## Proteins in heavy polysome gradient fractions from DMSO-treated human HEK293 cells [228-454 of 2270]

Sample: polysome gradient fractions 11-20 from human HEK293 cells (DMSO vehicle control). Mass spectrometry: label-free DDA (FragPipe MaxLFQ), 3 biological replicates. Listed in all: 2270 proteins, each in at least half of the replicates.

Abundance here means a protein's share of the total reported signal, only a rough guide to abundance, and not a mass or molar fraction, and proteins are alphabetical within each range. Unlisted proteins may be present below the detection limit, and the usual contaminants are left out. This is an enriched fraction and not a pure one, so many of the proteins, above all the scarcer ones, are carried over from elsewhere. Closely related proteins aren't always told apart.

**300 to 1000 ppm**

| Gene | Protein id | Description | Usual location |
| --- | --- | --- | --- |
| ALDH18A1 | P54886 | Delta-1-pyrroline-5-carboxylate synthase | mitochondrion |
| ARID1A | O14497 | AT-rich interactive domain-containing protein 1A | nucleus |
| ASCC2 | Q9H1I8 | Activating signal cointegrator 1 complex subunit 2 | nucleus |
| ATP5F1B | P06576 | ATP synthase F(1) complex subunit beta, mitochondrial | mitochondrion |
| AUP1 | Q9Y679 | Lipid droplet-regulating VLDL assembly factor AUP1 | endoplasmic reticulum and lipid droplet |
| BAZ1A | Q9NRL2 | Bromodomain adjacent to zinc finger domain protein 1A | nucleus |
| BCLAF1 | Q9NYF8 | Bcl-2-associated transcription factor 1 | cytoplasm and nucleus |
| CFL1 | P23528 | Cofilin-1 | nucleus and cytoplasm |
| CHD1 | O14646 | Chromodomain-helicase-DNA-binding protein 1 | nucleus and cytoplasm |
| CLPP | Q16740 | ATP-dependent Clp protease proteolytic subunit, mitochondrial | mitochondrion |
| CMSS1 | Q9BQ75 | Protein CMSS1 |  |
| CNOT2 | Q9NZN8 | CCR4-NOT transcription complex subunit 2 | cytoplasm and nucleus |
| CNOT3 | O75175 | CCR4-NOT transcription complex subunit 3 | cytoplasm and nucleus |
| COPE | O14579 | Coatomer subunit epsilon | cytoplasm and Golgi |
| CTNND1 | O60716 | Catenin delta-1 | cell junction and adherens junction |
| CTPS1 | P17812 | CTP synthase 1 | cytoplasm and cytosol |
| DAP3 | P51398 | Small ribosomal subunit protein mS29 | mitochondrion |
| DARS1 | P14868 | Aspartate--tRNA ligase, cytoplasmic | cytoplasm and cytosol |
| DDX19A | Q9NUU7 | ATP-dependent RNA helicase DDX19A | cytoplasm and nucleus |
| DDX31 | Q9H8H2 | ATP-dependent DNA helicase DDX31 | nucleus and nucleolus |
| DDX3X | O00571 | ATP-dependent RNA helicase DDX3X | cell membrane and nucleus |
| DDX50 | Q9BQ39 | ATP-dependent RNA helicase DDX50 | nucleus and nucleolus |
| DDX54 | Q8TDD1 | ATP-dependent RNA helicase DDX54 | nucleus and nucleolus |
| DHX30 | Q7L2E3 | ATP-dependent RNA helicase DHX30 | cytoplasm and mitochondrion |
| DHX9 | Q08211 | ATP-dependent RNA helicase A | nucleus and nucleoplasm |
| DIAPH3 | Q9NSV4 | Protein diaphanous homolog 3 | cytoplasm and nucleus |
| DYNC1H1 | Q14204 | Cytoplasmic dynein 1 heavy chain 1 | cytoplasm and cytoskeleton |
| EBNA1BP2 | Q99848 | Probable rRNA-processing protein EBP2 | nucleus and nucleolus |
| EEF2 | P13639 | Elongation factor 2 | cytoplasm and nucleus |
| EFTUD2 | Q15029 | 116 kDa U5 small nuclear ribonucleoprotein component | nucleus |
| EIF3E | P60228 | Eukaryotic translation initiation factor 3 subunit E | cytoplasm and nucleus |
| EIF3G | O75821 | Eukaryotic translation initiation factor 3 subunit G | cytoplasm and nucleus |
| EIF4G1 | Q04637 | Eukaryotic translation initiation factor 4 gamma 1 | cytoplasm and nucleus |
| ELOVL5 | Q9NYP7 | Very long chain fatty acid elongase 5 | endoplasmic reticulum and cell projection |
| ERLIN1 | O75477 | Erlin-1 | endoplasmic reticulum |
| EXOC6 | Q8TAG9 | Exocyst complex component 6 | cytoplasm and perinuclear region |
| FBL | P22087 | rRNA 2'-O-methyltransferase fibrillarin | nucleus and nucleolus |
| FLOT2 | Q14254 | Flotillin-2 | cell membrane and membrane |
| GNL2 | Q13823 | Nucleolar GTP-binding protein 2 | nucleus and nucleolus |
| GTF2I | P78347 | General transcription factor II-I | cytoplasm and nucleus |
| GYS1 | P13807 | Glycogen [starch] synthase, muscle |  |
| H1-3 | P16402 | Histone H1.3 | nucleus and chromosome |
| HAX1 | O00165 | HCLS1-associated protein X-1 | mitochondrion and endoplasmic reticulum |
| HNRNPA2B1 | P22626 | Heterogeneous nuclear ribonucleoproteins A2/B1 | nucleus and nucleoplasm |
| KPNA2 | P52292 | Importin subunit alpha-1 | cytoplasm and nucleus |
| KRR1 | Q13601 | KRR1 small subunit processome component homolog | nucleus and nucleolus |
| KRT8 | P05787 | Keratin, type II cytoskeletal 8 | cytoplasm and nucleus |
| LAS1L | Q9Y4W2 | Ribosomal biogenesis protein LAS1L | nucleus and nucleolus |
| LDHB | P07195 | L-lactate dehydrogenase B chain | cytoplasm and mitochondrion |
| MAGED2 | Q9UNF1 | Melanoma-associated antigen D2 |  |
| MCM2 | P49736 | DNA replication licensing factor MCM2 | nucleus and chromosome |
| MEPCE | Q7L2J0 | 7SK snRNA methylphosphate capping enzyme | nucleus |
| MOV10 | Q9HCE1 | Helicase MOV-10 | cytoplasm and p-body |
| MRPL15 | Q9P015 | Large ribosomal subunit protein uL15m | mitochondrion |
| MRPL19 | P49406 | Large ribosomal subunit protein bL19m | mitochondrion |
| MRPS31 | Q92665 | Small ribosomal subunit protein mS31 | mitochondrion |
| MTA1 | Q13330 | Metastasis-associated protein MTA1 | nucleus and cytoplasm |
| MTDH | Q86UE4 | Protein LYRIC | endoplasmic reticulum and nucleus |
| NKAP | Q8N5F7 | NF-kappa-B-activating protein | nucleus |
| NOLC1 | Q14978 | Nucleolar and coiled-body phosphoprotein 1 | nucleus and nucleolus |
| NOM1 | Q5C9Z4 | Nucleolar MIF4G domain-containing protein 1 | nucleus and nucleolus |
| NOP14 | P78316 | Nucleolar protein 14 | nucleus and nucleolus |
| NOP2 | P46087 | 28S rRNA (cytosine(4447)-C(5))-methyltransferase | nucleus and nucleolus |
| NPM1 | P06748 | Nucleophosmin | nucleus and nucleolus |
| NUP93 | Q8N1F7 | Nuclear pore complex protein Nup93 | nucleus and nuclear pore complex |
| PCBP1 | Q15365 | Poly(rC)-binding protein 1 | nucleus and cytoplasm |
| PCBP2 | Q15366 | Poly(rC)-binding protein 2 | nucleus and cytoplasm |
| PKP4 | Q99569 | Plakophilin-4 | cell junction and desmosome |
| PNISR | Q8TF01 | Arginine/serine-rich protein PNISR | nucleus |
| PPIA | P62937 | Peptidyl-prolyl cis-trans isomerase A | cytoplasm and secreted |
| PRPF19 | Q9UMS4 | Pre-mRNA-processing factor 19 | nucleus and nucleoplasm |
| PRPF8 | Q6P2Q9 | Pre-mRNA-processing-splicing factor 8 | nucleus |
| RAD50 | Q92878 | DNA repair protein RAD50 | nucleus and chromosome |
| RANBP2 | P49792 | E3 SUMO-protein ligase RanBP2 | nucleus and nuclear pore complex |
| RBM39 | Q14498 | RNA-binding protein 39 | nucleus |
| RBM4 | Q9BWF3 | RNA-binding protein 4 | nucleus and nucleolus |
| RFC1 | P35251 | Replication factor C subunit 1 | nucleus |
| RFC4 | P35249 | Replication factor C subunit 4 | nucleus |
| RNF213 | Q63HN8 | E3 ubiquitin-protein ligase RNF213 | cytoplasm and cytosol |
| RUVBL2 | Q9Y230 | RuvB-like 2 | nucleus and nucleoplasm |
| SAP18 | O00422 | Histone deacetylase complex subunit SAP18 | nucleus and cytoplasm |
| SDC1 | P18827 | Syndecan-1 | membrane and secreted |
| SERPINH1 | P50454 | Serpin H1 | endoplasmic reticulum |
| SFPQ | P23246 | Splicing factor, proline- and glutamine-rich | nucleus and cytoplasm |
| SLC25A11 | Q02978 | Mitochondrial 2-oxoglutarate/malate carrier protein | mitochondrion |
| SLTM | Q9NWH9 | SAFB-like transcription modulator | nucleus |
| SMARCA4 | P51532 | SWI/SNF-related matrix-associated actin-dependent regulator of chromatin subfamily A member 4 | nucleus |
| SMARCA5 | O60264 | SWI/SNF-related matrix-associated actin-dependent regulator of chromatin subfamily A member 5 | nucleus and chromosome |
| SMARCE1 | Q969G3 | SWI/SNF-related matrix-associated actin-dependent regulator of chromatin subfamily E member 1 | nucleus |
| SMC1A | Q14683 | Structural maintenance of chromosomes protein 1A | nucleus and chromosome |
| SON | P18583 | Protein SON | nucleus |
| STAU2 | Q9NUL3 | Double-stranded RNA-binding protein Staufen homolog 2 | cytoplasm and nucleus |
| SUGP2 | Q8IX01 | SURP and G-patch domain-containing protein 2 | nucleus |
| TMTC3 | Q6ZXV5 | Protein O-mannosyl-transferase TMTC3 | membrane and endoplasmic reticulum |
| TNKS1BP1 | Q9C0C2 | 182 kDa tankyrase-1-binding protein | nucleus and cytoplasm |
| TOP2A | P11388 | DNA topoisomerase 2-alpha | cytoplasm and nucleus |
| TRIM28 | Q13263 | Transcription intermediary factor 1-beta | nucleus |
| TTN | Q8WZ42 | Titin | cytoplasm and nucleus |
| USP42 | Q9H9J4 | Ubiquitin carboxyl-terminal hydrolase 42 |  |
| VDAC1 | P21796 | Non-selective voltage-gated ion channel VDAC1 | mitochondrion and cell membrane |
| XPO1 | O14980 | Exportin-1 | cytoplasm and nucleus |
| XRCC5 | P13010 | X-ray repair cross-complementing protein 5 | nucleus and nucleolus |
| XRN2 | Q9H0D6 | 5'-3' exoribonuclease 2 | nucleus and nucleolus |

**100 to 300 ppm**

| Gene | Protein id | Protein name | Usual location |
| --- | --- | --- | --- |
| ACTA1 | P68133 | Actin, alpha skeletal muscle | cytoplasm and cytoskeleton |
| AKAP8 | O43823 | A-kinase anchor protein 8 | nucleus and nucleolus |
| ARHGEF2 | Q92974 | Rho guanine nucleotide exchange factor 2 | cytoplasm and cytoskeleton |
| ARL6IP4 | Q66PJ3 | ADP-ribosylation factor-like protein 6-interacting protein 4 | nucleus and nucleolus |
| ATXN2L | Q8WWM7 | Ataxin-2-like protein | membrane and cytoplasm |
| BAZ1B | Q9UIG0 | Tyrosine-protein kinase BAZ1B | nucleus |
| BLM | P54132 | RecQ-like DNA helicase BLM | nucleus |
| BPTF | Q12830 | Nucleosome-remodeling factor subunit BPTF | cytoplasm and nucleus |
| BRIX1 | Q8TDN6 | Ribosome biogenesis protein BRX1 homolog | nucleus and nucleolus |
| BYSL | Q13895 | Bystin | cytoplasm and nucleus |
| CASC3 | O15234 | Protein CASC3 | cytoplasm and perinuclear region |
| CCT3 | P49368 | T-complex protein 1 subunit gamma | cytoplasm |
| CCT4 | P50991 | T-complex protein 1 subunit delta | cytoplasm and melanosome |
| CCT5 | P48643 | T-complex protein 1 subunit epsilon | cytoplasm and cytoskeleton |
| CEPT1 | Q9Y6K0 | Choline/ethanolaminephosphotransferase 1 | endoplasmic reticulum and nucleus |
| CHD1L | Q86WJ1 | Chromodomain-helicase-DNA-binding protein 1-like | nucleus and chromosome |
| CHD4 | Q14839 | Chromodomain-helicase-DNA-binding protein 4 | nucleus and cytoplasm |
| CLTC | Q00610 | Clathrin heavy chain 1 | cytoplasmic vesicle membrane and membrane |
| CNOT1 | A5YKK6 | CCR4-NOT transcription complex subunit 1 | cytoplasm and p-body |
| COPB1 | P53618 | Coatomer subunit beta | cytoplasm and Golgi |
| COPG1 | Q9Y678 | Coatomer subunit gamma-1 | cytoplasm and Golgi |
| CSE1L | P55060 | Exportin-2 | cytoplasm and nucleus |
| DDX24 | Q9GZR7 | ATP-dependent RNA helicase DDX24 | cytoplasm and nucleus |
| DDX39B | Q13838 | Spliceosome RNA helicase DDX39B | nucleus and cytoplasm |
| DNAJA1 | P31689 | DnaJ homolog subfamily A member 1 | membrane and cytoplasm |
| DNAJA3 | Q96EY1 | DnaJ homolog subfamily A member 3, mitochondrial | mitochondrion and cytoplasm |
| ECPAS | Q5VYK3 | Proteasome adapter and scaffold protein ECM29 | endoplasmic reticulum and endosome |
| EHMT1 | Q9H9B1 | Histone-lysine N-methyltransferase EHMT1 | nucleus and chromosome |
| EIF2S3 | P41091 | Eukaryotic translation initiation factor 2 subunit 3 | cytoplasm and cytosol |
| EIF3D | O15371 | Eukaryotic translation initiation factor 3 subunit D | cytoplasm |
| EIF3I | Q13347 | Eukaryotic translation initiation factor 3 subunit I | cytoplasm |
| EIF4G2 | P78344 | Eukaryotic translation initiation factor 4 gamma 2 |  |
| EIF6 | P56537 | Eukaryotic translation initiation factor 6 | cytoplasm and nucleus |
| EPPK1 | P58107 | Epiplakin | cytoplasm and cytoskeleton |
| EXOC3 | O60645 | Exocyst complex component 3 | cytoplasm and perinuclear region |
| FARP2 | O94887 | FERM, ARHGEF and pleckstrin domain-containing protein 2 |  |
| FLNA | P21333 | Filamin-A | cytoplasm and cell cortex |
| FUS | P35637 | RNA-binding protein FUS | nucleus |
| GEMIN2 | O14893 | Gem-associated protein 2 | nucleus and gem |
| GEMIN6 | Q8WXD5 | Gem-associated protein 6 | nucleus and nucleoplasm |
| GLYR1 | Q49A26 | Cytokine-like nuclear factor N-PAC | nucleus and chromosome |
| GRWD1 | Q9BQ67 | Glutamate-rich WD repeat-containing protein 1 | nucleus and nucleolus |
| H3C15 | Q71DI3 | Histone H3.2 | nucleus and chromosome |
| H4C1 | P62805 | Histone H4 | nucleus and chromosome |
| HACD3 | Q9P035 | Very-long-chain (3R)-3-hydroxyacyl-CoA dehydratase 3 | endoplasmic reticulum |
| HDLBP | Q00341 | Vigilin | cytoplasm and nucleus |
| HELLS | Q9NRZ9 | Lymphoid-specific helicase | nucleus |
| HIGD1A | Q9Y241 | HIG1 domain family member 1A, mitochondrial | mitochondrion |
| HNRNPD | Q14103 | Heterogeneous nuclear ribonucleoprotein D0 | nucleus and cytoplasm |
| HUWE1 | Q7Z6Z7 | E3 ubiquitin-protein ligase HUWE1 | cytoplasm and nucleus |
| KHSRP | Q92945 | Far upstream element-binding protein 2 | nucleus and cytoplasm |
| KIF7 | Q2M1P5 | Kinesin-like protein KIF7 | cell projection and cilium |
| LBR | Q14739 | Delta(14)-sterol reductase LBR | nucleus and endoplasmic reticulum |
| LENG8 | Q96PV6 | Leukocyte receptor cluster member 8 |  |
| MAP4 | P27816 | Microtubule-associated protein 4 | cytoplasm and cytoskeleton |
| MARK3 | P27448 | MAP/microtubule affinity-regulating kinase 3 | cell membrane and cell projection |
| MCM7 | P33993 | DNA replication licensing factor MCM7 | nucleus and chromosome |
| MDC1 | Q14676 | Mediator of DNA damage checkpoint protein 1 | nucleus and chromosome |
| MKI67 | P46013 | Proliferation marker protein Ki-67 | chromosome and nucleus |
| MRPL24 | Q96A35 | Large ribosomal subunit protein uL24m | mitochondrion |
| MRPL37 | Q9BZE1 | Large ribosomal subunit protein mL37 | mitochondrion |
| MRPL38 | Q96DV4 | Large ribosomal subunit protein mL38 | mitochondrion |
| MRPL9 | Q9BYD2 | Large ribosomal subunit protein bL9m | mitochondrion |
| MRPS11 | P82912 | Small ribosomal subunit protein uS11m | mitochondrion |
| MRPS18A | Q9NVS2 | Large ribosomal subunit protein mL66 | mitochondrion |
| MRPS22 | P82650 | Small ribosomal subunit protein mS22 | mitochondrion |
| MRPS5 | P82675 | Small ribosomal subunit protein uS5m | mitochondrion |
| MYO1B | O43795 | Unconventional myosin-Ib |  |
| NAT14 | Q8WUY8 | Probable N-acetyltransferase 14 | membrane |
| NCBP3 | Q53F19 | Nuclear cap-binding protein subunit 3 | nucleus and cytoplasm |
| NDUFV1 | P49821 | NADH dehydrogenase [ubiquinone] flavoprotein 1, mitochondrial | mitochondrion |
| NEFM | P07197 | Neurofilament medium polypeptide | cytoplasm and cytoskeleton |
| NEURL4 | Q96JN8 | Neuralized-like protein 4 | cytoplasm and cytoskeleton |
| NIPBL | Q6KC79 | Nipped-B-like protein | nucleus and chromosome |
| NKRF | O15226 | NF-kappa-B-repressing factor | nucleus and nucleolus |
| NKTR | P30414 | NK-tumor recognition protein | cell membrane |
| NSUN2 | Q08J23 | RNA cytosine C(5)-methyltransferase NSUN2 | nucleus and nucleolus |
| NUP205 | Q92621 | Nuclear pore complex protein Nup205 | nucleus and nuclear pore complex |
| NUP42 | O15504 | Nucleoporin NUP42 | nucleus and nuclear pore complex |
| NXF1 | Q9UBU9 | Nuclear RNA export factor 1 | nucleus and nucleoplasm |
| PHF5A | Q7RTV0 | PHD finger-like domain-containing protein 5A | nucleus |
| PKM | P14618 | Pyruvate kinase PKM | cytoplasm and nucleus |
| PNO1 | Q9NRX1 | RNA-binding protein PNO1 | nucleus and nucleolus |
| POLA2 | Q14181 | DNA polymerase alpha subunit B | nucleus |
| PRDX1 | Q06830 | Peroxiredoxin-1 | cytoplasm and melanosome |
| PRKRA | O75569 | Interferon-inducible double-stranded RNA-dependent protein kinase activator A | cytoplasm and perinuclear region |
| PTMA | P06454 | Prothymosin alpha | nucleus |
| PUM1 | Q14671 | Pumilio homolog 1 | cytoplasm and p-body |
| RAE1 | P78406 | mRNA export factor RAE1 | cytoplasm and nucleus |
| RALY | Q9UKM9 | RNA-binding protein Raly | nucleus |
| RAN | P62826 | GTP-binding nuclear protein Ran | nucleus and cytoplasm |
| RBBP4 | Q09028 | Histone-binding protein RBBP4 | nucleus and chromosome |
| RFC2 | P35250 | Replication factor C subunit 2 | nucleus |
| RPS26 | P62854 | Small ribosomal subunit protein eS26 | cytoplasm and cytosol |
| RUVBL1 | Q9Y265 | RuvB-like 1 | nucleus and nucleoplasm |
| SCML2 | Q9UQR0 | Sex comb on midleg-like protein 2 | nucleus |
| SDAD1 | Q9NVU7 | Protein SDA1 homolog | nucleus and nucleolus |
| SEC16A | O15027 | Protein transport protein Sec16A | endoplasmic reticulum and Golgi |
| SETX | Q7Z333 | Probable helicase senataxin | nucleus and nucleoplasm |
| SF3B2 | Q13435 | Splicing factor 3B subunit 2 | nucleus |
| SLC16A1 | P53985 | Monocarboxylate transporter 1 | cell membrane and basolateral cell membrane |
| SMARCC2 | Q8TAQ2 | SWI/SNF complex subunit SMARCC2 | nucleus |
| SMC2 | O95347 | Structural maintenance of chromosomes protein 2 | nucleus and cytoplasm |
| SMC3 | Q9UQE7 | Structural maintenance of chromosomes protein 3 | nucleus and chromosome |
| SMC4 | Q9NTJ3 | Structural maintenance of chromosomes protein 4 | nucleus and cytoplasm |
| SNRNP40 | Q96DI7 | U5 small nuclear ribonucleoprotein 40 kDa protein | nucleus |
| SRSF6 | Q13247 | Serine/arginine-rich splicing factor 6 | nucleus |
| STBD1 | O95210 | Starch-binding domain-containing protein 1 | preautophagosomal structure membrane and endoplasmic reticulum |
| STRAP | Q9Y3F4 | Serine-threonine kinase receptor-associated protein | cytoplasm and nucleus |
| TRABD | Q9H4I3 | TraB domain-containing protein |  |
| TRAP1 | Q12931 | Heat shock protein 75 kDa, mitochondrial | mitochondrion |
| TRIP12 | Q14669 | E3 ubiquitin-protein ligase TRIP12 | nucleus and nucleoplasm |
| TTF2 | Q9UNY4 | Transcription termination factor 2 | cytoplasm and nucleus |
| TUBB6 | Q9BUF5 | Tubulin beta-6 chain | cytoplasm and cytoskeleton |
| UBR5 | O95071 | E3 ubiquitin-protein ligase UBR5 | nucleus and cytoplasm |
| UBTF | P17480 | Nucleolar transcription factor 1 | nucleus and nucleolus |
| UNC45A | Q9H3U1 | Protein unc-45 homolog A | cytoplasm and perinuclear region |
| USP9X | Q93008 | Ubiquitin carboxyl-terminal hydrolase 9X | cytoplasm and cytosol |
| VDAC2 | P45880 | Non-selective voltage-gated ion channel VDAC2 | mitochondrion and membrane |
| VDAC3 | Q9Y277 | Non-selective voltage-gated ion channel VDAC3 | mitochondrion and membrane |
| WIZ | O95785 | Protein Wiz | nucleus |
| XRCC6 | P12956 | X-ray repair cross-complementing protein 6 | nucleus and chromosome |
| YIF1B | Q5BJH7 | Protein YIF1B | endoplasmic reticulum and Golgi |
| ZNF622 | Q969S3 | Cytoplasmic 60S subunit biogenesis factor ZNF622 | cytoplasm and nucleus |